PLIN2, Perilipin-2 in Homo sapiens (entries 1 to 203 of 611)

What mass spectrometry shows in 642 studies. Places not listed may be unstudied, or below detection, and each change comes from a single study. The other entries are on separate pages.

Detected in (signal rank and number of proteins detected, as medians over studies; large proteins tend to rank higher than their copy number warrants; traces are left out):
  hepatocyte-like cells — rank 48 of 3300 (1 study)
  myospheres — rank 97 of 2500 (1 study)
  induced hepatocytes — rank 160 of 5900 (1 study)
  Huh7 cells (Homo sapiens with MERS coronavirus) — rank 190 of 6900 (1 study)
  occipital artery — rank 160 of 4200 (1 study)
  breast milk — rank 43 of 270 (2 studies, 6 to 80)
  temporal artery — rank 180 of 4200 (1 study)
  Huh7 cells (Homo sapiens with SARS coronavirus) — rank 290 of 6500 (1 study)
  hepatic progenitor cells — rank 210 of 3400 (1 study)
  granulosa cells — rank 240 of 4000 (4 studies, 200 to 260)
  liver spheroids — rank 290 of 3700 (2 studies, 250 to 340)
  Huh7 cells — rank 410 of 6900 (11 studies, middle half 320 to 560)
  microglia — rank 530 of 7200 (1 study)
  Huh7 cells (Homo sapiens with Severe acute respiratory syndrome coronavirus 2) — rank 480 of 5900 (2 studies, 410 to 550)
  HepAD38 cells — rank 440 of 4400 (1 study)
  iPSC-derived podocytes — rank 390 of 3400 (1 study)
  skin-derived mast cells — rank 520 of 4100 (1 study)
  urothelial tumor cells — rank 520 of 3700 (1 study)
  placenta barrier model — rank 780 of 7000 (1 study)
  LM2 cells — rank 800 of 7400 (1 study)
  skeletal muscle myotubes — rank 550 of 3400 (2 studies, 380 to 720)
  HCA2 fibroblasts — rank 420 of 2000 (1 study)
  monocyte-derived macrophages — rank 630 of 4300 (7 studies, 69 to 2800)
  HK-2 cells (Homo sapiens with Severe acute respiratory syndrome coronavirus 2) — rank 630 of 4300 (1 study)
  Huh-7 Lunet cells — rank 530 of 2700 (1 study)
  THP-1 macrophages — rank 740 of 4800 (9 studies, middle half 600 to 1100)
  Huh7 cells (Homo sapiens with Poliovirus) — rank 460 of 1800 (1 study)
  OE33 cells — rank 680 of 3700 (1 study)
  SK-N-BE(2) cells (Homo sapiens with Human alphaherpesvirus 3) — rank 840 of 5600 (1 study)
  HepG2 cells — rank 930 of 6700 (17 studies, middle half 350 to 1300)
  ME-1 cells — rank 870 of 5800 (1 study)
  urothelial tumoroids — rank 720 of 3800 (1 study)
  iPSC-derived midbrain progenitor cells — rank 960 of 6700 (1 study)
  adrenal medulla — rank 590 of 2400 (1 study)
  Hep3B2.1-7 cells — rank 980 of 6600 (1 study)
  UMRC-2 cells — rank 600 of 2400 (1 study)
  cytotrophoblast progenitor cells — rank 660 of 2900 (1 study)
  primary hepatocytes — rank 870 of 4900 (3 studies, 610 to 1000)
  mesenchymal stem cells — rank 1000 of 6900 (2 studies, 490 to 1600)
  iPSC-derived skeletal muscle cells — rank 430 of 1200 (1 study)
  liver microtissues — rank 460 of 1300 (1 study)
  A2780 cells — rank 1100 of 7300 (3 studies, 570 to 3800)
  soleus muscle — rank 890 of 4700 (2 studies, 720 to 1100)
  SK-N-SH cells (Homo sapiens with Severe acute respiratory syndrome coronavirus 2) — rank 900 of 4600 (1 study)
  ChiPS4 cells — rank 850 of 3900 (1 study)
  iPSC-derived myoblasts — rank 1100 of 5700 (1 study)
  adrenal gland — rank 1100 of 6300 (3 studies, 740 to 4000)
  stem cell-derived cerebral organoids — rank 1100 of 5600 (1 study)
  MEL202 R625G-DEG cells — rank 1300 of 7900 (1 study)
  tumor-associated macrophages — rank 1100 of 4700 (2 studies, 940 to 1200)
  embryo — rank 530 of 1200 (1 study)
  mural thrombus — rank 660 of 1700 (1 study)
  arterial media — rank 410 of 670 (1 study)
  VL-17A cells — rank 1200 of 6100 (1 study)
  carotid atherosclerotic plaque — rank 880 of 3000 (2 studies, 720 to 1000)
  iPSC-derived neural stem cells (Homo sapiens with Dengue virus) — rank 620 of 1500 (1 study)
  iPSC-derived neural stem cells — rank 630 of 1500 (1 study)
  SEM cells — rank 1500 of 8100 (1 study)
  cultured adipocytes — rank 1300 of 6000 (1 study)
  liver metastasis — rank 1400 of 7000 (1 study)
  umbilical vein endothelial cells — rank 1000 of 3700 (2 studies, 990 to 1000)
  92-1 cells — rank 910 of 2900 (1 study)
  pleura — rank 1300 of 5500 (1 study)
  HCCLM3 cells — rank 1300 of 5800 (1 study)
  adipocytes — rank 940 of 3000 (1 study)
  A549 cells (Homo sapiens with Influenza A virus) — rank 1600 of 8800 (2 studies, 1200 to 2000)
  MD55A3 cells — rank 1500 of 7700 (1 study)
  Huh7 cells (Homo sapiens with Dengue virus) — rank 740 of 1800 (1 study)
  Huh1 cells — rank 1300 of 5900 (2 studies, 840 to 1800)
  K029A cells — rank 1400 of 6300 (1 study)
  A-498 cells — rank 1300 of 5300 (2 studies, 1100 to 1400)
  SKM-1 cells — rank 1400 of 6000 (1 study)
  UT-7 cells — rank 1400 of 5900 (1 study)
  neuroblastoma cells — rank 1100 of 3800 (1 study)
  SK-MEL-28 cells — rank 1500 of 7000 (2 studies, 1100 to 2000)
  maternal-fetal contact region — rank 650 of 1200 (1 study)
  metastatic tumor — rank 850 of 2100 (1 study)
  D283 Med cells — rank 1800 of 9600 (1 study)
  H1688 cells — rank 880 of 2200 (1 study)
  prostate cancer cells — rank 840 of 2000 (1 study)
  iPSC-derived microglia — rank 1500 of 6500 (3 studies, 630 to 2600)
  podocytes — rank 980 of 2700 (2 studies, 700 to 1300)
  iPSC-derived cardioids — rank 1300 of 4600 (1 study)
  iPSC-derived neural stem cells (Homo sapiens with Zika virus) — rank 750 of 1500 (1 study)
  Caco-2 cells — rank 1400 of 4900 (6 studies, 710 to 3000)
  hematopoietic stem cells — rank 1200 of 3500 (1 study)
  CD8+ T cells — rank 1100 of 2900 (1 study)
  skeletal muscle — rank 990 of 2400 (13 studies, middle half 910 to 1400)
  stem cell-derived islets — rank 1400 of 4700 (1 study)
  monocytes — rank 1100 of 2900 (2 studies, 810 to 1400)
  skin — rank 1200 of 3200 (4 studies, 850 to 1700)
  iPSC-derived cardiac cells — rank 1700 of 6800 (1 study)
  triple-negative breast cancer cells — rank 1000 of 2300 (1 study)
  iPSC-derived cardiomyocytes — rank 2000 of 8600 (2 studies, 1100 to 2800)
  RS4;11 cells — rank 1600 of 5800 (1 study)
  HepaRG cells — rank 1000 of 2300 (2 studies, 570 to 1500)
  SF188 cells — rank 1100 of 2800 (1 study)
  carotid artery — rank 1000 of 2200 (1 study)
  lung — rank 2100 of 8800 (3 studies, 1800 to 4000)
  B-ALL cells — rank 940 of 1800 (1 study)
  iPSC-derived macrophages — rank 1500 of 4500 (4 studies, 480 to 2500)
  macrophages — rank 1400 of 3900 (1 study)
  Caco-2 cells (Homo sapiens with Severe acute respiratory syndrome coronavirus 2) — rank 1600 of 5100 (4 studies, 180 to 2900)
  LS1034 cells — rank 2000 of 7900 (1 study)
  BJ-5ta cells — rank 1800 of 6400 (1 study)
  143B cells — rank 1600 of 4500 (1 study)
  brain endothelial cells — rank 2100 of 8500 (1 study)
  blastocyst — rank 1800 of 5800 (1 study)
  C3A cells — rank 1400 of 3400 (1 study)
  293T cells — rank 2000 of 7600 (1 study)
  T-ALL cells — rank 2000 of 7500 (1 study)
  COR-L24 cells — rank 2100 of 8500 (1 study)
  HMC3 cells — rank 2100 of 8100 (2 studies, 1000 to 3200)
  SK-N-BE(2) cells — rank 1900 of 6600 (2 studies, 900 to 2900)
  U2OS cells — rank 1800 of 5900 (16 studies, middle half 1500 to 2800)
  293T cells (Homo sapiens with Severe acute respiratory syndrome coronavirus 2) — rank 2000 of 7600 (1 study)
  epithelial cells — rank 1300 of 2900 (1 study)
  lentoid bodies — rank 2200 of 8700 (1 study)
  trophoblast stem cells — rank 1800 of 5200 (2 studies, 820 to 2700)
  U1 cells (Homo sapiens with Human immunodeficiency virus 1) — rank 2000 of 6400 (1 study)
  intrahepatic cholangiocarcinoma cell lines — rank 1300 of 2700 (1 study)
  fibroblasts — rank 2000 of 6800 (3 studies, 990 to 4000)
  MDA-MB-231 cells — rank 1900 of 5700 (23 studies, middle half 1700 to 2800)
  T24 cells — rank 1900 of 5700 (1 study)
  THP-1 macrophages (Homo sapiens with Vaccinia virus) — rank 2100 of 7200 (1 study)
  OVCAR-8 cells — rank 2100 of 6600 (1 study)
  heart — rank 1300 of 2800 (3 studies, 1100 to 2800)
  ARPE-19 cells — rank 2300 of 8300 (1 study)
  NB4 cells — rank 1800 of 4900 (2 studies, 1300 to 2300)
  intestinal organoid monolayers (Homo sapiens with microbial community) — rank 2000 of 6300 (1 study)
  embryoid bodies — rank 2200 of 7200 (1 study)
  BT-549 cells — rank 2000 of 5900 (4 studies, 1400 to 2300)
  A375 cells — rank 2000 of 6000 (12 studies, middle half 1400 to 2600)
  AML cells — rank 2000 of 6200 (2 studies, 1800 to 2300)
  MM6 cells — rank 2000 of 5900 (1 study)
  HUVEC-CS cells — rank 2000 of 5900 (1 study)
  placental villi (Homo sapiens with Zika virus) — rank 1500 of 3200 (1 study)
  3D bone model — rank 1500 of 3300 (1 study)
  T cells — rank 1800 of 4800 (2 studies, 1400 to 2200)
  Kasumi-1 cells — rank 1800 of 4500 (3 studies, 1500 to 2200)
  MIA PaCa-2 cells — rank 2100 of 6100 (7 studies, 900 to 4200)
  trophectoderm-like cells — rank 2500 of 8600 (1 study)
  adipose tissue mast cells — rank 1500 of 3000 (1 study)
  lung tumor — rank 2200 of 6600 (3 studies, 1300 to 3800)
  skeletal muscle fibers — rank 1400 of 2800 (2 studies, 860 to 2000)
  monocytes (Homo sapiens with Zika virus) — rank 1500 of 2800 (1 study)
  breast tumor — rank 2000 of 5400 (2 studies, 1000 to 3000)
  SD-1 cells — rank 2100 of 5700 (1 study)
  HFFF2 cells — rank 2300 of 6700 (1 study)
  pancreatic islets — rank 1900 of 4700 (1 study)
  KG-1a cells — rank 2200 of 6000 (1 study)
  SW620 cells — rank 2300 of 6800 (3 studies, 1800 to 3100)
  femoral artery — rank 1700 of 3600 (1 study)
  brown adipocytes — rank 1600 of 3100 (1 study)
  MDA-MB-468 cells — rank 2600 of 8800 (2 studies, 1000 to 4300)
  OPM-2 cells — rank 2600 of 8100 (1 study)
  OMM2.3 cells — rank 1600 of 3300 (1 study)
  OV231 cells — rank 2400 of 7200 (1 study)
  embryonic stem cells — rank 2600 of 8100 (4 studies, 610 to 3300)
  liver — rank 2000 of 4800 (17 studies, middle half 1300 to 2500)
  heart left ventricle — rank 2100 of 5500 (3 studies, 1600 to 3000)
  colorectal tumor — rank 2600 of 8000 (2 studies, 2400 to 2700)
  H441 cells — rank 2500 of 7700 (2 studies, 1200 to 3800)
  placental villi — rank 1600 of 3200 (1 study)
  skin fibroblasts — rank 1800 of 3900 (6 studies, 1100 to 2500)
  kidney endothelial cells — rank 2700 of 8500 (1 study)
  kidney organoids — rank 1800 of 3800 (2 studies, 1600 to 2000)
  ECRF24 cells — rank 1700 of 3300 (1 study)
  prostate tumor orthograft (Homo sapiens with Mus musculus) — rank 1600 of 3000 (1 study)
  THP-1 cells — rank 2300 of 5900 (11 studies, middle half 1900 to 3000)
  NCI-H929 cells — rank 2700 of 8500 (1 study)
  induced regulatory T cells — rank 1800 of 3500 (1 study)
  craniopharyngioma — rank 2200 of 5300 (1 study)
  MRC-5 cells (Homo sapiens with Simian adenovirus Y25 with Severe acute respiratory syndrome coronavirus 2) — rank 2300 of 5900 (1 study)
  astrocytes (Homo sapiens with Severe acute respiratory syndrome coronavirus 2) — rank 2300 of 5600 (1 study)
  naive pluripotent stem cells — rank 2000 of 4300 (1 study)
  hepatocytes — rank 2000 of 4300 (6 studies, 1300 to 2900)
  H460 cells — rank 2500 of 6500 (1 study)
  JJN-3 cells — rank 2900 of 8400 (1 study)
  SGBS preadipocytes — rank 1600 of 2600 (1 study)
  ovarian clear cell carcinoma cells — rank 2400 of 6100 (1 study)
  2102Ep cells — rank 1800 of 3200 (1 study)
  SIG-M5 cells — rank 2400 of 5800 (1 study)
  SH-SY5Y cells — rank 2800 of 8000 (10 studies, middle half 2500 to 3200)
  cerebral organoids — rank 2200 of 5100 (6 studies, 1200 to 3100)
  MRC-5 cells — rank 2200 of 4700 (2 studies, 1500 to 2900)
  internal thoracic artery endothelial cells — rank 1700 of 3000 (1 study)
  KG-1 cells — rank 2500 of 6000 (1 study)
  breast — rank 2400 of 5900 (1 study)
  adipose-derived stem cells — rank 1800 of 3100 (1 study)
  ACH-3P cells — rank 1600 of 2600 (1 study)
  lung endothelial cells — rank 2900 of 8500 (1 study)
  hepatocyte spheroids — rank 1900 of 3400 (2 studies)
  BT40 cells — rank 2200 of 4600 (1 study)
  myotubes — rank 2200 of 4800 (1 study)
  SeAx cells — rank 1900 of 3500 (1 study)
  K562 cells — rank 2700 of 6900 (17 studies, middle half 1400 to 3500)
  PSN1 cells — rank 3000 of 8900 (1 study)
  bile duct — rank 2200 of 4600 (1 study)
  H1299 cells — rank 2800 of 7300 (3 studies, 2700 to 3300)
  PC-3 cells — rank 2700 of 6400 (3 studies, 2000 to 3400)
  hepatic stellate cells — rank 2700 of 6400 (1 study)
  SK-MEL-239 cells — rank 2300 of 4700 (1 study)